## BP0301, ABC transporter substrate binding protein in Bordetella pertussis

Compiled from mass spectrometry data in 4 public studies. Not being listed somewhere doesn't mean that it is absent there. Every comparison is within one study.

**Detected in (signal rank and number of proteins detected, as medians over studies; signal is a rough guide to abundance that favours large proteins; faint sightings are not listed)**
- cultured cells; #530 of 1500 (4 studies, 200 to 740)

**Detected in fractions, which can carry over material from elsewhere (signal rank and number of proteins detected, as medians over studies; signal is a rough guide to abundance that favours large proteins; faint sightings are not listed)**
- cultured cells, culture medium; #70 of 710 (1 study)

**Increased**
- hfq deletion vs wild type, both in iron-replete medium, in Bordetella pertussis Tohama I cultured in Steiner-Scholte medium: 5.4× (n=4)
- hfq deletion vs wild type, both in iron-depleted medium, in Bordetella pertussis Tohama I cultured in Steiner-Scholte medium: 3.4× (n=4)
- JN1 rplN 5'-UTR mutant vs wild type, in TCA-precipitated culture supernatant of Bordetella pertussis Tohama I grown in Stainer-Scholte medium: 2.3× (n=3)

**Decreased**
- iron-depleted vs iron-replete medium, hfq mutant, in Bordetella pertussis Tohama I cultured in Steiner-Scholte medium: 1.8× (n=4)